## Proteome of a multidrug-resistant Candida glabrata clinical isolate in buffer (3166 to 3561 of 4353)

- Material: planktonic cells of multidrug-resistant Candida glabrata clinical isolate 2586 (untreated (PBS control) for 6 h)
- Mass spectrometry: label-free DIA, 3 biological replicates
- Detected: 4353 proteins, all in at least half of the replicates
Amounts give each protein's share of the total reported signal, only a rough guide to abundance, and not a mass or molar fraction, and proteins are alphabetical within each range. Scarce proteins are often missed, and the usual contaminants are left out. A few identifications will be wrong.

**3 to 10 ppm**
AAH1 (Adenine deaminase); AAT1 (Aspartate aminotransferase); ADA2 (Transcriptional adapter 2); AIM11 (Altered inheritance of mitochondria protein 11); AIM4 (Altered inheritance of mitochondria protein 4); AIM6 (Altered inheritance of mitochondria protein 6); ALG1 (Chitobiosyldiphosphodolichol beta-mannosyltransferase); ALG11 (GDP-Man:Man(3)GlcNAc(2)-PP-Dol alpha-1,2-mannosyltransferase); ALG5 (dolichyl-phosphate beta-glucosyltransferase); ARP6 (Actin-like protein ARP6); ATG11 (Autophagy-related protein 11); ATG17 (Autophagy-related protein 17); ATG3 (Autophagy-related protein 3); ATP25 (ATPase synthesis protein 25, mitochondrial); AWP2 (Adhesin AWP2); BCK1 (Protein kinase domain-containing protein); BLI1 (Biogenesis of lysosome-related organelles complex 1 subunit BLI1); BMT7 (Beta-mannosyltransferase 1); BUD32 (EKC/KEOPS complex subunit BUD32); CAD1 (BZIP domain-containing protein); CAF4 (CCR4-associated factor 4 homolog); CAGL0A01001g (Uncharacterized protein); CAGL0A01089g (Uncharacterized protein); CAGL0A02651g (Chromatin modification-related protein EAF1); CAGL0A02772g (Pre-mRNA-processing factor 17); CAGL0A02794g (Inositol phosphorylceramide synthase regulatory subunit KEI1).
CAGL0A02948g (Calcium-binding protein NCS-1); CAGL0A03949g (Ubiquinone biosynthesis protein); CAGL0A04543g (AAR2 C-terminal domain-containing protein); CAGL0B02321g (Mannan polymerase I complex VAN1 subunit); CAGL0B02387g (Endonuclease/exonuclease/phosphatase domain-containing protein); CAGL0B02816g (Chromatin structure-remodeling complex subunit RSC1); CAGL0B03091g (Bud site selection protein 8); CAGL0B04301g (Serine/threonine-protein kinase YPK3); CAGL0B04851g (DH domain-containing protein); CAGL0B04873g (Sister chromatid cohesion protein DCC1); CAGL0C00539g (Amino acid permease/ SLC12A domain-containing protein); CAGL0C00605g (PH domain-containing protein); CAGL0C01507g (Serine/threonine-protein phosphatase); CAGL0C02607g (Vacuolar protein sorting-associated protein 33); CAGL0C02871g (Pentamidine resistance factor, mitochondrial); CAGL0C03696g (SPX domain-containing protein); CAGL0C03762g (Probable 26S proteasome regulatory subunit p27); CAGL0C04169g (Protein DSF2); CAGL0C04873g (Carboxymuconolactone decarboxylase-like domain-containing protein); CAGL0C04895g (Myotubularin phosphatase domain-containing protein); CAGL0C05005g (non-specific serine/threonine protein kinase); CAGL0C05071g (Hydroxymethylpyrimidine/phosphomethylpyrimidine kinase THI20); CAGL0C05269g (Inositol polyphosphate-related phosphatase domain-containing protein); CAGL0C05599g (Rho-GTPase-activating protein LRG1); CAGL0D00572g (Vacuolar sorting protein 39/Transforming growth factor beta receptor-associated domain-containing protein); CAGL0D02134g (Mitochondrial inner membrane i-AAA protease supercomplex subunit MGR3).
CAGL0D02288g (Leucine-rich repeat-containing protein SOG2); CAGL0D02420g (VPS37 C-terminal domain-containing protein); CAGL0D02464g (SAC domain-containing protein); CAGL0D02640g (Candida glabrata strain CBS138 chromosome D complete sequence); CAGL0D03388g (AP complex subunit sigma); CAGL0D03938g (Protein transport protein SEC23); CAGL0D04774g (Peroxisomal adenine nucleotide transporter 1); CAGL0D05610g (FCP1 homology domain-containing protein); CAGL0D06512g (Cell division control protein 25); CAGL0D06600g (Protein kinase domain-containing protein); CAGL0E01617g (Magnesium transporter ALR1); CAGL0E02871g (Methionyl-tRNA formyltransferase, mitochondrial); CAGL0E03223g (Exoribonuclease phosphorolytic domain-containing protein); CAGL0E03311g (GTP-binding protein); CAGL0E03476g (Cell division control protein 25); CAGL0E03498g (Uncharacterized protein); CAGL0E04136g (N-alpha-acetyltransferase, 35 NatC auxiliary subunit); CAGL0E04400g (serine--tRNA ligase); CAGL0E04488g (Protein AHC1); CAGL0E04548g (ATP synthase subunit K, mitochondrial); CAGL0E04642g (Vesicular-fusion protein SEC18); CAGL0E04708g (Lipase 2); CAGL0E05434g (Zn(2)-C6 fungal-type domain-containing protein); CAGL0E05632g (Amino acid permease/ SLC12A domain-containing protein); CAGL0E06468g (Amino acid transporter transmembrane domain-containing protein); CAGL0F00209g (Major facilitator superfamily (MFS) profile domain-containing protein).
CAGL0F00495g (Serine/threonine-protein kinase TOR); CAGL0F00715g (Protein MAK16); CAGL0F01133g (Glutamate--tRNA ligase, mitochondrial); CAGL0F01177g (Uncharacterized protein); CAGL0F01331g (Mitochondrial translation system component PET127); CAGL0F01661g (25S rRNA (Uridine(2843)-N(3))-methyltransferase); CAGL0F01815g (Pirin); CAGL0F01925g (Fcf2 pre-rRNA processing C-terminal domain-containing protein); CAGL0F02453g (Rho-GAP domain-containing protein); CAGL0F02475g (SURP motif domain-containing protein); CAGL0F02739g (Trafficking protein particle complex II-specific subunit 120); CAGL0F02827g (Derlin); CAGL0F02959g (DNA polymerase eta); CAGL0F03047g (Association with the SNF1 complex (ASC) domain-containing protein); CAGL0F03179g (GPI transamidase component GPI17); CAGL0F03575g (Transferrin receptor-like dimerisation domain-containing protein); CAGL0F04631g (Yippee domain-containing protein); CAGL0F05093g (SRR1-like domain-containing protein); CAGL0F05379g (Nonsense-mediated mRNA decay factor); CAGL0F05687g (Uncharacterized protein); CAGL0F05731g (Phosducin domain-containing protein); CAGL0F05753g (Calcineurin-like phosphoesterase domain-containing protein); CAGL0F05775g (Something about silencing protein 4 domain-containing protein); CAGL0F06435g (tRNA-splicing endonuclease subunit Sen15 domain-containing protein); CAGL0F06611g (Protein SOV1, mitochondrial); CAGL0F06655g (Uncharacterized protein).
CAGL0F06743g (Xylanolytic transcriptional activator regulatory domain-containing protein); CAGL0F07161g (Uncharacterized protein); CAGL0F07249g (TBP-associated factor 6); CAGL0F08085g (Mitochondrial pyruvate carrier); CAGL0F08151g (Transcription factor IIIB 70 kDa subunit); CAGL0F08327g (DNA repair protein RAD2); CAGL0F08701g (Pre-mRNA-splicing factor 18); CAGL0G00330g (Pre-mRNA-splicing factor CWC22); CAGL0G00748g (tRNA-splicing endonuclease subunit Sen34); CAGL0G01716g (Protein kinase domain-containing protein); CAGL0G01760g (Conserved oligomeric Golgi complex subunit 4); CAGL0G02299g (RNA helicase); CAGL0G02387g (LIM zinc-binding domain-containing protein); CAGL0G02519g (DAGKc domain-containing protein); CAGL0G02541g (PIN domain-containing protein); CAGL0G03047g (non-specific serine/threonine protein kinase); CAGL0G03069g (CWF19-like protein DRN1); CAGL0G03201g (Flavin reductase like domain-containing protein); CAGL0G04147g (Bis(5'-adenosyl)-triphosphatase); CAGL0G04719g (phosphoinositide 5-phosphatase); CAGL0G04763g (RGS domain-containing protein); CAGL0G05247g (Ubiquitin carboxyl-terminal hydrolase); CAGL0G05632g (MARVEL domain-containing protein); CAGL0G05962g (Uncharacterized protein); CAGL0G06314g (Uncharacterized protein); CAGL0G06864g (SUN domain-containing protein).
CAGL0G07359g (Nucleoporin NDC1); CAGL0G08668g (Uncharacterized protein); CAGL0G08800g (MMS19 nucleotide excision repair protein); CAGL0G08844g (Zn(2)-C6 fungal-type domain-containing protein); CAGL0G08932g (t-SNARE coiled-coil homology domain-containing protein); CAGL0G09251g (MINDY deubiquitinase domain-containing protein); CAGL0G09823g (Geranylgeranyl transferase type-2 subunit beta); CAGL0H00286g (Pyridoxamine 5'-phosphate oxidase N-terminal domain-containing protein); CAGL0H00616g (Transcriptional coactivator HFI1/ADA1); CAGL0H00891g (Calponin-homology (CH) domain-containing protein); CAGL0H00979g (non-specific serine/threonine protein kinase); CAGL0H01045g (DUF155 domain-containing protein); CAGL0H01177g (Phosphatidic acid phosphatase type 2/haloperoxidase domain-containing protein); CAGL0H01243g (ATP-dependent helicase HRQ1); CAGL0H01551g (Pantothenate kinase CAB1); CAGL0H01683g (Zn(2)-C6 fungal-type domain-containing protein); CAGL0H02123g (RRM domain-containing protein); CAGL0H02211g (RRM domain-containing protein); CAGL0H03047g (Spc7 kinetochore protein domain-containing protein); CAGL0H03245g (Protein kinase domain-containing protein); CAGL0H04103g (F-box domain-containing protein); CAGL0H04213g (C2H2-type domain-containing protein); CAGL0H05049g (leucine--tRNA ligase); CAGL0H05071g (Rad50/SbcC-type AAA domain-containing protein); CAGL0H06611g (PIN domain-containing protein); CAGL0H06721g (ubiquitinyl hydrolase 1).
CAGL0H07469g (Uncharacterized protein); CAGL0H08217g (Nucleoporin Nup159/Nup146 N-terminal domain-containing protein); CAGL0H08690g (PCI domain-containing protein); CAGL0H09350g (E3 ubiquitin-protein ligase); CAGL0H10010g (Uncharacterized protein); CAGL0H10230g (Origin recognition complex subunit 2); CAGL0H10538g (Mitochondrial glycine transporter); CAGL0I00374g (Genetic interactor of prohibitin 7, mitochondrial); CAGL0I00990g (FAD-binding FR-type domain-containing protein); CAGL0I01034g (UNC-45/Cro1/She4 central domain-containing protein); CAGL0I01606g (Nucleolar 27S pre-rRNA processing Urb2/Npa2 C-terminal domain-containing protein); CAGL0I02002g (GYF domain-containing protein); CAGL0I02266g (Pre-mRNA-splicing factor 8); CAGL0I02464g (Spindle pole body component); CAGL0I02948g (Sec20 C-terminal domain-containing protein); CAGL0I03102g (SEC7 domain-containing protein); CAGL0I03520g (DUF4536 domain-containing protein); CAGL0I03850g (Protein SCM3); CAGL0I04004g (Uncharacterized protein); CAGL0I04642g (Very long-chain fatty acid transport protein); CAGL0I04752g (Phosphatidate cytidylyltransferase); CAGL0I04950g (Target of rapamycin complex 2 subunit TSC11); CAGL0I05324g (ER membrane protein complex subunit 5); CAGL0I05522g (ubiquitinyl hydrolase 1); CAGL0I05984g (MIOREX complex component 5); CAGL0I06358g (LAA1-like C-terminal TPR repeats domain-containing protein).
CAGL0I07095g (Vacuolar morphogenesis protein 7); CAGL0I08899g (Checkpoint serine/threonine-protein kinase BUB1); CAGL0I09174g (BOD1/SHG1 domain-containing protein); CAGL0I09416g (Target of rapamycin complex 2 subunit BIT2); CAGL0I10604g (Uncharacterized protein); CAGL0I10791g (ornithine carbamoyltransferase); CAGL0I10989g (rRNA methyltransferase 1, mitochondrial); CAGL0J00495g (Ethionine resistance-conferring protein 1); CAGL0J00627g (V-ATPase proteolipid subunit C-like domain-containing protein); CAGL0J00693g (Myosin-1); CAGL0J00759g (Nucleoporin NUP192); CAGL0J00825g (Rab-GAP TBC domain-containing protein); CAGL0J01111g (Vacuolar protein sorting-associated protein 53); CAGL0J01661g (Mitochondrial carrier); CAGL0J02090g (t-SNARE coiled-coil homology domain-containing protein); CAGL0J02376g (Protein FAF1); CAGL0J02464g (Ubiquitin-like protease family profile domain-containing protein); CAGL0J02970g (beta-ketoacyl-[acyl-carrier-protein] synthase I); CAGL0J03388g (CCHC-type domain-containing protein); CAGL0J03872g (non-specific serine/threonine protein kinase); CAGL0J03916g (Protein KES1); CAGL0J03938g (Uncharacterized protein); CAGL0J04532g (ATP-dependent RNA helicase); CAGL0J05082g (Protein kinase domain-containing protein); CAGL0J05654g (THO complex subunit 2); CAGL0J06754g (CTD kinase subunit gamma Ctk3 C-terminal domain-containing protein).
CAGL0J07282g (Guanine nucleotide-binding protein subunit beta 1); CAGL0J08613g (Calcium channel YVC1); CAGL0J09196g (Regulator of phospholipase D SRF1); CAGL0J09460g (CCHC-type domain-containing protein); CAGL0J09636g (mRNA export factor GLE1); CAGL0J09702g (Activator of C kinase protein 1); CAGL0J09834g (protein-serine/threonine phosphatase); CAGL0J10296g (J domain-containing protein APJ1); CAGL0J11528g (Uncharacterized protein); CAGL0J11594g (Histone deacetylase interacting domain-containing protein); CAGL0K00407g (ER membrane protein complex subunit 3); CAGL0K01441g (U1-type domain-containing protein); CAGL0K01661g (non-specific serine/threonine protein kinase); CAGL0K01947g (CCHC-type domain-containing protein); CAGL0K04433g (EF-hand domain-containing protein); CAGL0K05005g (Mannosyltransferase); CAGL0K05049g (Uncharacterized protein); CAGL0K06545g (Mitochondrial fusion and transport protein UGO1); CAGL0K07161g (CBS domain-containing protein); CAGL0K07766g (DNA repair protein RAD16); CAGL0K07876g (Mitochondrial distribution and morphology protein 36); CAGL0K08250g (Mitochondrial RNA-splicing protein MRS4); CAGL0K08404g (Uncharacterized protein); CAGL0K10384g (1-phosphatidylinositol-3-phosphate 5-kinase); CAGL0K10824g (DUF2415 domain-containing protein); CAGL0K11836g (Uncharacterized protein).
CAGL0K11902g (Zn(2)-C6 fungal-type domain-containing protein); CAGL0K12210g (Carrier protein YMC1, mitochondrial); CAGL0K12496g (Protein kinase domain-containing protein); CAGL0K12606g (CBK1 kinase activator protein MOB2); CAGL0K12870g (Protein FMP32, mitochondrial); CAGL0K12892g (Rho-GTPase-activating protein RGD2); CAGL0L00583g (C2H2-type domain-containing protein); CAGL0L00627g (Guanine nucleotide-binding protein subunit beta 1); CAGL0L00869g (Protein-serine/threonine kinase); CAGL0L01199g (Vps72/YL1 C-terminal domain-containing protein); CAGL0L01705g (DUF4484 domain-containing protein); CAGL0L01947g (RING-type E3 ubiquitin transferase); CAGL0L02079g (Tricarboxylate transport protein); CAGL0L02211g (Protein MEH1); CAGL0L02607g (Uncharacterized protein); CAGL0L02981g (Uncharacterized protein); CAGL0L03113g (Protein GMH1); CAGL0L03355g (Uncharacterized protein); CAGL0L03498g (Cation/H+ exchanger transmembrane domain-containing protein); CAGL0L04350g (Small nuclear ribonucleoprotein E); CAGL0L04400g (Zn(2)-C6 fungal-type domain-containing protein); CAGL0L05038g (RRM domain-containing protein); CAGL0L05588g (CN hydrolase domain-containing protein); CAGL0L05962g (PUM-HD domain-containing protein); CAGL0L08646g (Ubiquitin-like protease family profile domain-containing protein); CAGL0L09251g (Uncharacterized protein).
CAGL0L09603g (Kinetochore protein mis13); CAGL0L09669g (Nucleolar pre-ribosomal-associated protein 1); CAGL0L09735g (DNA helicase); CAGL0L10186g (AN1-type domain-containing protein); CAGL0L10934g (tRNA dimethylallyltransferase); CAGL0L11264g (Origin recognition complex subunit 1); CAGL0L11308g (Endoplasmic reticulum-Golgi intermediate compartment protein); CAGL0L11748g (glutathione-specific gamma-glutamylcyclotransferase); CAGL0L12034g (ATP-dependent RNA helicase ECM32); CAGL0L12232g (GPI transamidase component GAA1); CAGL0L12298g (Securin); CAGL0L12958g (ORC6 first cyclin-like domain-containing protein); CAGL0L13288g (Nitrogen permease regulator 2); CAGL0M00572g (Protein-lysine N-methyltransferase EFM3); CAGL0M01122g (EngB-type G domain-containing protein); CAGL0M01848g (Protein SLM4); CAGL0M02079g (Bud emergence protein 4); CAGL0M02651g (Zn(2)-C6 fungal-type domain-containing protein); CAGL0M03047g (N-acetylglucosaminylphosphatidylinositol deacetylase); CAGL0M03135g (Arrestin C-terminal-like domain-containing protein); CAGL0M03245g (2-hydroxyacyl-CoA lyase); CAGL0M03487g (DNA-directed RNA polymerase III subunit RPC6); CAGL0M04147g (Low affinity vacuolar monovalent cation/H(+) antiporter); CAGL0M04653g (Uncharacterized protein); CAGL0M05467g (AB hydrolase-1 domain-containing protein); CAGL0M05885g (Protein LAS1).
CAGL0M06039g (Uncharacterized protein); CAGL0M06479g (Uncharacterized protein); CAGL0M06919g (R3H domain-containing protein); CAGL0M07001g (Late endosomal/lysosomal adaptor and MAPK and MTOR activator 5); CAGL0M08976g (Uncharacterized protein); CAGL0M09757g (Uncharacterized protein); CAGL0M10043g (DUF676 domain-containing protein); CAGL0M10527g (Uncharacterized protein); CAGL0M11286g (Mitochondrial transcription factor 1); CAGL0M12254g (Uncharacterized protein); CAGL0M13013g (3-oxoacyl-[acyl-carrier-protein] reductase FabG); CAGL0M13233g (Manganese resistance protein MNR2); CCH1 (Calcium-channel protein CCH1); CIS1 (Autophagy-related protein 31); COQ4 (Ubiquinone biosynthesis protein COQ4, mitochondrial); CSN12 (COP9 signalosome complex subunit 12); CWC15 (Pre-mRNA-splicing factor CWC15); DBP6 (ATP-dependent RNA helicase DBP6); DBP8 (ATP-dependent RNA helicase DBP8); DIC1 (Mitochondrial dicarboxylate transporter); DIP5 (Amino acid permease/ SLC12A domain-containing protein); DPB2 (DNA polymerase epsilon subunit B); DUG3 (Glutamine amidotransferase type-2 domain-containing protein); DUN1 (DNA damage response protein kinase DUN1); DUO1 (DASH complex subunit DUO1); ERG24 (Delta(14)-sterol reductase).
ERG5 (C-22 sterol desaturase ERG5); FPS1 (Glycerol uptake/efflux facilitator protein); FYV10 (Protein FYV10); GAP1 (Amino acid permease/ SLC12A domain-containing protein); GEP3 (Genetic interactor of prohibitins 3, mitochondrial); GRE2(B) (3-beta hydroxysteroid dehydrogenase/isomerase domain-containing protein); GSH1 (Glutamate--cysteine ligase); GUF1 (Translation factor GUF1, mitochondrial); HAP1B (Zn(2)-C6 fungal-type domain-containing protein); HIR1 (Protein HIR1); HLP (Protein MAM3); HRD3 (ERAD-associated E3 ubiquitin-protein ligase component HRD3); HST2 (NAD-dependent protein deacetylase); IML1 (Vacuolar membrane-associated protein IML1); INO80 (Chromatin-remodeling ATPase INO80); IPC1 (Phosphatidic acid phosphatase type 2/haloperoxidase domain-containing protein); JHD1 (JmjC domain-containing histone demethylation protein 1); JJJ1 (Negative regulator of PDR1-mediated fluconazole resistance JJJ1); KRE28 (Outer kinetochore KNL1 complex subunit KRE28); LGE1 (Transcriptional regulatory protein LGE1); LOS1 (Exportin-T); MDM10 (Mitochondrial distribution and morphology protein 10); MDM12 (Mitochondrial distribution and morphology protein 12); MET30 (F-box domain-containing protein); MIF2 (CENP-C homolog); MMT2 (Cation efflux protein transmembrane domain-containing protein).
MNN10 (Alpha-1,6-mannosyltransferase MNN10); MRP10 (Small ribosomal subunit protein mS37); MSN2 (C2H2-type domain-containing protein); MTQ2 (Methyltransferase small domain-containing protein); MVP1 (Sorting nexin MVP1); NCS2 (Cytoplasmic tRNA 2-thiolation protein 2); NDC10 (Centromere DNA-binding protein complex CBF3 subunit A); NDC80 (Probable kinetochore protein NDC80); NOX1 (Probable metalloreductase AIM14); NUT1 (Mediator of RNA polymerase II transcription subunit 5); OCH1 (Initiation-specific alpha-1,6-mannosyltransferase); OPI1 (Transcriptional repressor OPI1); PDC2 (HTH CENPB-type domain-containing protein); PET20 (Protein PET20, mitochondrial); PEX12 (Peroxisome assembly protein 12); PEX17 (Peroxisomal membrane protein PEX17); PEX25 (Peroxisomal membrane protein PEX25); PEX29 (TECPR1-like DysF domain-containing protein); PEX8 (Peroxisomal biogenesis factor 8); PFS2 (Polyadenylation factor subunit 2); PHO81 (Phosphate system positive regulatory protein PHO81); PPE1 (Protein phosphatase methylesterase 1); PPH3 (Serine/threonine-protein phosphatase 4 catalytic subunit); PPM2 (tRNA wybutosine-synthesizing protein 4); PRO1 (Aspartate/glutamate/uridylate kinase domain-containing protein); PRP28 (Pre-mRNA-splicing ATP-dependent RNA helicase PRP28).
PRP45 (Pre-mRNA-processing protein 45); PSF3 (DNA replication complex GINS protein PSF3); PXA1 (Peroxisomal long-chain fatty acid import protein 2); QRI7 (N(6)-L-threonylcarbamoyladenine synthase); RAD18 (Postreplication repair E3 ubiquitin-protein ligase RAD18); RAD53 (Serine/threonine-protein kinase RAD53); RIB7 (2,5-diamino-6-ribosylamino-4(3H)-pyrimidinone 5'-phosphate reductase); RIM15 (non-specific serine/threonine protein kinase); RIM8 (pH-response regulator protein palF/RIM8); ROM2 (RHO1 GDP-GTP exchange protein 2); SCS3 (Acyl-coenzyme A diphosphatase SCS3); SDT1 (Suppressor of disruption of TFIIS); SGO1 (Shugoshin); SIL1 (Nucleotide exchange factor SIL1); SIR2 (NAD-dependent histone deacetylase SIR2); SIT1 (Siderophore iron transporter ARN1); SLD5 (DNA replication complex GINS protein SLD5); SLN1 (histidine kinase); SLU7 (Pre-mRNA-splicing factor SLU7); SLX4 (Structure-specific endonuclease subunit SLX4); SSN3 (Serine/threonine-protein kinase SSN3); SWC3 (SWR1-complex protein 3); TFB4 (General transcription and DNA repair factor IIH subunit TFB4); TIM22 (Mitochondrial import inner membrane translocase subunit TIM22); USB1 (U6 snRNA phosphodiesterase); YAF9 (Protein AF-9 homolog).
YEY2 (Aminotransferase class I/classII large domain-containing protein); YJU2 (Splicing factor YJU2); YKU80 (ATP-dependent DNA helicase II subunit 2); YPP1 (Cargo-transport protein YPP1); YPT35 (Endosomal/vacuolar adapter protein YPT35); YSH1 (Endoribonuclease YSH1).